Title: Daphnia magna Tricarboxylate transport protein (APZ42_011126)

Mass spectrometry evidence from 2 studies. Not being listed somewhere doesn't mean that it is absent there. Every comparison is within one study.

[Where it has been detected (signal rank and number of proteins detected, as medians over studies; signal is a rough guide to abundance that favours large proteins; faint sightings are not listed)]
* gut	#1200 of 5000 (1 study)
* whole body	#1500 of 4400 (1 study)
* whole organism	#1500 of 2300 (1 study)